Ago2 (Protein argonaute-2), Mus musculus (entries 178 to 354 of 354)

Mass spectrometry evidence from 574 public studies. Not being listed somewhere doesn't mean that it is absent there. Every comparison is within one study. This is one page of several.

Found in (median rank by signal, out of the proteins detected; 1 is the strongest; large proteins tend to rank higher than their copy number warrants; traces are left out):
- striatum: rank 2300 of 5700 (7 studies, 1500 to 3800)
- small intestine epithelium: rank 2100 of 4900 (1 study)
- intestine: rank 2300 of 6000 (4 studies, 1300 to 4700)
- CLU177 cells: rank 1900 of 4100 (1 study)
- cortical neurons (Mus musculus with West Nile virus): rank 2100 of 4800 (1 study)
- reprogrammed hepatocytes: rank 1900 of 3800 (1 study)
- submandibular gland: rank 1900 of 3900 (1 study)
- cultured microglia: rank 2500 of 7000 (1 study)
- brain: rank 2300 of 5800 (33 studies, middle half 1700 to 2800)
- brown adipose tissue: rank 2200 of 5300 (6 studies, 700 to 3600)
- cecum: rank 2000 of 4200 (1 study)
- sublingual gland: rank 1900 of 3900 (1 study)
- peritoneal macrophages: rank 2500 of 6800 (1 study)
- ovary: rank 2600 of 6900 (2 studies, 1600 to 3500)
- tail tendon: rank 1500 of 2300 (1 study)
- alveolar macrophages: rank 2000 of 4000 (1 study)
- Neuro-2a cells: rank 2300 of 5200 (2 studies, 2200 to 2300)
- mammary tumor cells: rank 1600 of 2700 (1 study)
- hippocampus: rank 2200 of 5000 (23 studies, middle half 1900 to 2700)
- LM3 cells: rank 2400 of 5800 (1 study)
- macrophages: rank 2400 of 5500 (2 studies, 2300 to 2500)
- brain endothelial cells: rank 2100 of 4300 (5 studies, 1400 to 2800)
- cortex: rank 2100 of 4200 (1 study)
- pancreas: rank 2800 of 7400 (2 studies, 2500 to 3100)
- liver: rank 2400 of 5500 (57 studies, middle half 2000 to 2900)
- kidney tubules: rank 2500 of 6100 (2 studies, 2400 to 2600)
- C2C12 myotubes: rank 2400 of 5300 (2 studies)
- MIN6 cells: rank 3000 of 8300 (1 study)
- hippocampal neurons: rank 2800 of 7300 (2 studies)
- iKras PDAC cells: rank 2400 of 5100 (1 study)
- small cell lung cancer cells: rank 2600 of 5700 (1 study)
- rectus femoris muscle: rank 1800 of 2700 (1 study)
- induced regulatory T cells: rank 2100 of 3800 (1 study)
- MPC3 cells: rank 1700 of 2500 (1 study)
- microglia: rank 2800 of 6700 (6 studies, 1800 to 4700)
- saliva: rank 1800 of 2700 (1 study)
- liver-recruited macrophages: rank 2400 of 4600 (1 study)
- circle of Willis: rank 2200 of 4000 (1 study)
- testis: rank 3100 of 7800 (4 studies, 1500 to 4300)
- KP-1 cells: rank 2100 of 3600 (1 study)
- muscle-tendon junction: rank 2100 of 3400 (1 study)
- Pfa1 cells: rank 2300 of 4100 (1 study)
- mIMCD-3 cells: rank 2600 of 5100 (2 studies, 1900 to 3200)
- epididymal white adipose tissue: rank 2700 of 5500 (4 studies, 1800 to 3100)
- subcutaneous white adipose tissue: rank 2800 of 6100 (3 studies, 2000 to 3000)
- Hoxb8-derived macrophages: rank 2600 of 5100 (2 studies)
- neural stem cells: rank 2300 of 4000 (3 studies, 1900 to 2600)
- dorsal root ganglion: rank 3200 of 7900 (3 studies, 1600 to 3400)
- E0771 cells: rank 2800 of 6000 (1 study)
- hippocampal CA pyramidal cell layer: rank 2200 of 3800 (1 study)
- heart infarct border zone: rank 2000 of 2900 (1 study)
- astrocytes: rank 3100 of 6800 (2 studies, 2600 to 3600)
- cortical cultures: rank 2400 of 4200 (1 study)
- 3T3-L1 adipocytes: rank 2000 of 3000 (1 study)
- full-grown oocytes: rank 2300 of 3800 (2 studies, 2100 to 2600)
- tendon: rank 2300 of 3600 (1 study)
- sciatic nerve: rank 3200 of 7000 (3 studies, 2400 to 3200)
- Hepa 1-6 cells: rank 3400 of 7800 (1 study)
- BMA3.1A7 cells: rank 2800 of 5500 (1 study)
- mini-oocytes: rank 3000 of 6000 (1 study)
- spermatogonia: rank 3300 of 7300 (1 study)
- cortical cultures (Mus musculus with Human alphaherpesvirus 1): rank 2500 of 4100 (1 study)
- BV-2 cells: rank 3100 of 6200 (3 studies, 2300 to 3300)
- late 1-cell embryo: rank 2900 of 5200 (2 studies, 2700 to 3100)
- Hoxb8-derived neutrophils: rank 2500 of 3900 (1 study)
- calvarial osteoblasts: rank 2800 of 4800 (1 study)
- round spermatids: rank 3300 of 7000 (1 study)
- MII oocytes: rank 3000 of 5200 (2 studies, 2700 to 3200)
- cortico-hippocampal neurons: rank 2600 of 4000 (1 study)
- immortalized macrophages: rank 3000 of 4900 (1 study)
- gonadal white adipocytes: rank 3800 of 7600 (1 study)
- gastric epithelial cells: rank 2900 of 4400 (1 study)
- late 2-cell embryo: rank 3200 of 5200 (2 studies, 3100 to 3200)
- intestinal organoids: rank 3300 of 5300 (2 studies, 2900 to 3700)
- pancreatic cancer cells: rank 3800 of 7100 (1 study)
- splenic red pulp macrophages: rank 3700 of 6400 (1 study)
- Hoxb8 progenitor cells: rank 3200 of 4800 (1 study)
- mast cells: rank 3900 of 6600 (1 study)
- hematopoietic progenitor cells: rank 4100 of 6600 (1 study)
- spermatocytes: rank 4400 of 7000 (1 study)

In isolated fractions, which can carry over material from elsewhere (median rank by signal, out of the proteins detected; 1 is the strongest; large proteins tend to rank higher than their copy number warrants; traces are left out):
- retina, membranes: rank 230 of 4200 (1 study)
- blood plasma, extracellular vesicles: rank 200 of 1500 (1 study)
- J774 macrophages, light membranes: rank 510 of 3100 (1 study)
- brain, nucleus: rank 510 of 3100 (1 study)
- macrophages, ribosomes: rank 380 of 1400 (1 study)
- gastrocnemius muscle, soluble fraction: rank 700 of 4300 (1 study)
- retina photoreceptor segments, photoreceptor segments: rank 640 of 3000 (1 study)
- bone marrow neutrophils, neutrophil extracellular traps: rank 800 of 4600 (1 study)
- heart left ventricle, soluble fraction: rank 800 of 3800 (1 study)
- bone marrow neutrophils, neutrophil extracellular traps (Mus musculus with SFTS virus): rank 860 of 4200 (1 study)
- iKras PDAC cells, RNA-bound proteins (OOPS interface): rank 680 of 2600 (1 study)
- brain, pericentric heterochromatin: rank 740 of 2800 (1 study)
- retina outer nuclear layer, outer nuclear layer: rank 910 of 3200 (1 study)
- primary myoblasts, cytoplasm: rank 1100 of 3800 (1 study)
- C2C12 cells, cytoplasm: rank 1600 of 6900 (1 study)
- pluripotent stem cells, chromatin: rank 1400 of 5600 (1 study)
- MH-S cells, extracellular vesicles: rank 1200 of 4300 (1 study)
- bone marrow, cytoplasm: rank 1700 of 7300 (1 study)
- brain endothelial cells, extracellular vesicles: rank 1500 of 4900 (1 study)
- liver, cytoplasm: rank 1700 of 6600 (1 study)
- C2C12 cells, nucleus: rank 1700 of 5800 (1 study)
- cerebral cortex, synaptoneurosomes: rank 2100 of 8600 (1 study)
- gonadal white adipocytes, culture medium: rank 2000 of 6900 (1 study)
- lung, nuclear extract: rank 2100 of 7400 (1 study)
- bone marrow, membranes: rank 2500 of 8500 (1 study)

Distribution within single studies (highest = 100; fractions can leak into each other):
- spleen 100, thymus 93, lung 12
- blastocyst 100, morula 44, late 1-cell embryo 31, 8-cell embryo 30, down to late 2-cell embryo 27
- bone marrow 100, spleen 100, skeletal muscle 92, lung 87, down to liver 33
- paw skin 100, dorsal root ganglion 48, sciatic nerve 47, dorsal spinal cord 33
- fractions of neural stem cells: cytosol 100, whole 72, nucleus 49
- fractions of 4T1 cells: 2800 g pellet 100, large extracellular vesicles 100, blebbisomes 50, small extracellular vesicles 37, down to motile vesicles 21

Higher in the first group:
- secreted proteins in concentrated culture supernatant of mouse 9091 pancreatic cancer cells | trametinib plus nintedanib (3 days) vs untreated | 2.2x (n=3)
- blastocysts from C57BL/6J female x PWK/PhJ male mice, cultured in vitro from 8-cell embryos vs full-grown oocytes of C57BL/6J female mice | blastocyst vs full-grown oocyte | 2.7x (n=2)
- membrane fraction of bone marrow cells from INR leukemic mice co-cultured with bone marrow endothelial cells | Compound 27 Elovl1 inhibitor (7 days) vs vehicle | 1.6x (n=3)
- neutrophils differentiated from mouse Hoxb8 cells for 4 days vs mouse Hoxb8 cell-derived progenitors, before differentiation | day 4 neutrophils vs day 0 progenitors, control cells | 1.6x (n=3)
- mini-gut organoids grown from mouse Lgr5+ intestinal stem cells in Matrigel | differentiated enterocyte-like state (Wnt inhibition with IWP-2) vs crypt-like state (Wnt stimulation with CHIR99021) | 1.5x (n=3)
- mini-gut organoids grown in Matrigel from mouse Lgr5+ intestinal stem cells | differentiated (Wnt inhibition, IWP-2) vs crypt-like (Wnt stimulation, CHIR99021) | 1.5x (n=3)
- kidney of adult mice | unilateral ureteral obstruction vs sham operation | 2.4x (n=5)
- whole lenses of postnatal day 30 C57BL/6J mice vs whole lenses of postnatal day 1 C57BL/6J mice | postnatal day 30 vs postnatal day 1, wild type | 1.9x (n=3)
- liver of C57BL/6N-background mice | Apc/Smad4 intestinal cancer cachexia vs wild-type littermates, females | 1.4x (n=2)
- liver of C57BL/6N-background mice | Apc/Smad4 intestinal cancer cachexia vs wild-type littermates, males | 1.4x (n=2)
- liver of mice | old (19-21 months) vs young adult (3-4 months) | quantified only in Old (n=5)
- matrix vesicles isolated from extracellular matrix of MC3T3-E1 mouse osteoblast cultures | day 21 vs day 7 of osteogenic differentiation | 1.4x (n=3)
- mouse prostate cancer MPC3 cells | RNF185 shRNA knockdown vs empty pLKO vector control | 2.5x (n=3)
- mouse NIH-3T3 fibroblasts | valinomycin with oleic acid vs valinomycin alone | quantified only in Valinomycin + oleic acid (n=3)
- oocytes isolated from mouse ovaries | postnatal day 5 vs day 2 | 3.1x (n=6)
- oocytes isolated from mouse ovaries | postnatal day 10 vs day 5 | 1.6x (n=6)
- sorted male germ cells from mouse testis | early pachytene vs zygotene spermatocytes | 1.7x (n=3)

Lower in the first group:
- 3T3-L1 adipocytes differentiated in culture | Lactobacillus reuteri lysate vs untreated, day 8 of differentiation | 38x (n=4)
- primary B cells from mouse lymph nodes, activated in culture | LPS + IL-4 stimulation vs naive | 1.9x (n=3)
- primary B cells from mouse lymph nodes | activated vs naive | 1.9x (n=3)
- B cells purified from lymph nodes of adult C57BL/6 mice | anti-CD40 + IL-4 (40 h) vs naive | 2.3x (n=3)
- B cells purified from lymph nodes of adult C57BL/6 mice | anti-IgM (40 h) vs naive | 2.1x (n=3)
- B cells purified from lymph nodes of adult C57BL/6 mice | anti-IgM + anti-CD40 (40 h) vs naive | 2.8x (n=3)
- B cells purified from lymph nodes of adult C57BL/6 mice | anti-IgM + anti-CD40 + IL-4 (40 h) vs naive | 2.5x (n=3)
- B cells purified from lymph nodes of adult C57BL/6 mice | anti-IgM + IL-4 (40 h) vs naive | 2.8x (n=3)
- CD8+ T cells from wild-type mice | CD3/CD28 stimulation for 48 h vs not stimulated, Foxk1 knockout | 1.8x (n=4)
- EpCAM+ colonic epithelial cells sorted from distal colon of C57BL/6 mice | wild-type C. rodentium-attached cells (6 dpi) vs uninfected | 1.5x (n=3)
- EpCAM+ colonic epithelial cells sorted from distal colon of C57BL/6 mice | CRM12 C. rodentium-attached cells (6 dpi) vs uninfected | 1.5x (n=3)
- mouse embryonic fibroblasts and early iPSC colonies during reprogramming with Yamanaka factors | day 3 vs day 0 of reprogramming, wild-type | 1.6x (n=3)
- mouse embryonic fibroblasts and early iPSC colonies during reprogramming with Yamanaka factors | day 3 vs day 0 of reprogramming, CYLD-deficient | 1.7x (n=3)
- gastrocnemius muscle of adult male mice | COX10 knockout vs wild type | 1.7x (n=3)
- kidney of adult male C57BL/6 mice | sepsis-associated acute kidney injury vs sepsis without kidney injury, both 24 h after LPS | 1.7x (n=6)
- livers of adult female mice after 24 h fasting | hepatocyte Tsc1 knockout with RagA GTP vs wild type | 1.3x (n=4)
- oocytes isolated from mouse ovaries | postnatal day 15 vs day 10 | 2.4x (n=6)
- flow-sorted splenic CD4+ T cells from Plasmodium chabaudi-infected mice at day 6 of infection | activated (CD11a-positive) vs control (CD11a-negative) CD4+ T cells, in wild-type mice | 1.8x (n=3)
- flow-sorted splenic CD4+ T cells from Plasmodium chabaudi-infected mice at day 6 of infection | activated (CD11a-positive) vs control (CD11a-negative) CD4+ T cells, in P2rx7 knockout mice | 2x (n=3)

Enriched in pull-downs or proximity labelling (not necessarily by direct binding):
- RNA-bound peptides from brain cells of 12-week-old wild-type and R6/2 Huntington's disease model mice | UV cross-linked vs non-cross-linked, wild type | 15x (n=5)
- RNA-bound peptides from brain cells of 12-week-old wild-type and R6/2 Huntington's disease model mice | UV cross-linked vs non-cross-linked, R6/2 model | 47x (n=5)
- nuclear extract of mouse embryonic stem cells | anti-LIS1 pull-down vs beads only, wild-type cells, nuclear fraction | quantified only in WT nuc LIS1 IP (n=2)
- anti-FLAG immunoprecipitates from mouse embryonic stem cells | tagged Ago2 pull-down vs untagged control | quantified only in Ago2 bait (n=3)
- TRAP eluates from hearts of RiboTag mice | HA ribosome pull-down vs control without HA, sham surgery | 2.5x (n=4)
- TRAP eluates from hearts of RiboTag mice | HA ribosome pull-down vs control without HA, after transverse aortic constriction | 5.7x (n=4)
- co-immunoprecipitations from mouse N2A cells expressing HA-tagged human SFPQ variants or empty vector | wild-type SFPQ pull-down vs empty vector | 4.3x (n=4)
- co-immunoprecipitations from mouse N2A cells expressing HA-tagged human SFPQ variants or empty vector | altSFPQ pull-down vs empty vector | 4.5x (n=4)
- co-immunoprecipitations from mouse N2A cells expressing HA-tagged human SFPQ variants or empty vector | NLS-truncated SFPQ pull-down vs empty vector | 4x (n=4)
- co-immunoprecipitations from mouse N2A cells expressing HA-tagged human SFPQ variants or empty vector | wild-type SFPQ pull-down vs empty vector, both under oxidative stress | 2.4x (n=4); this study has 2 more such comparisons
- immunoprecipitates from mouse olfactory bulb extract | anti-α1 IP vs anti-Gria2/3 control IP | 3.2x (n=4)
- nucleic acid affinity pull-downs from lysates of mouse RAW 264.7 macrophages | 5' triphosphate dsRNA vs 5' hydroxyl dsRNA | 22x (n=4)
- nucleic acid affinity pull-downs from lysates of mouse RAW 264.7 macrophages | 5' cap0 dsRNA vs 5' hydroxyl dsRNA | 11x (n=4)
- streptavidin pull-downs of biotinylated proteins from mouse RAW264.7 macrophage cells expressing TurboID | TurboID-TTP pull-down vs TurboID alone, both after LPS for 4 h | 6.5x (n=3)
- streptavidin pull-downs of biotinylated proteins from mouse RAW264.7 macrophage cells expressing TurboID | TurboID-TTP pull-down vs TurboID alone, both after epoxomicin for 4 h | 2.4x (n=3)
- sciatic nerve axoplasm of mice, pulled down with biotinylated RNA | B2 SINE 5' fragment RNA pull-down vs biotin-only pull-down | 5.3x (n=3)
- sciatic nerve axoplasm of mice, pulled down with biotinylated RNA | B2 SINE 3' fragment RNA pull-down vs biotin-only pull-down | 4.4x (n=3)

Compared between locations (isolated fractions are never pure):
- extracellular vesicles from mouse 4T1 breast cancer cells | MoVes vs large EVs | 4.6x lower (n=3)
- Mus musculus | isolated brain endothelial cells vs full brain tissue | 1.8x higher (n=4)
- Mus musculus | cerebellum vs frontal cortex | 1.5x higher (n=8)
- Mus musculus | dentate gyrus granule cells vs CA pyramidal cells | 2.1x higher (n=2)
- Mus musculus nuclear extract | kidney vs liver, ZT4 | 1.9x lower (n=3)
- Mus musculus nuclear extract | kidney vs liver, ZT7 | 1.6x lower (n=3)
- mouse neural stem cells | nucleus vs cytosol | 2x lower (n=4)
- Mus musculus | podocytes vs endothelial cells | 1.7x lower (n=5)
- Mus musculus | outer nuclear layer vs photoreceptor segments, in control mice | 1.8x lower (n=6)
- Mus musculus T-cell blasts | TIS vs parental cell lysate | quantified only in CD4 T cells (n=3)
- Mus musculus T-cell blasts | exosomes vs parental cell lysate | 2x lower (n=3)

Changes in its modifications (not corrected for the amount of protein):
- S388 phosphorylation (Q8CJG0): mouse NMuMG mammary epithelial cells stably expressing the indicated construct | Fgfr2 lacking exon 18 overexpression vs GFP | 2x higher (n=4)
- S388 phosphorylation (Q8CJG0): mouse NMuMG mammary epithelial cells stably expressing the indicated construct | Fgfr2 lacking exon 18 vs full-length Fgfr2 | 1.6x higher (n=4)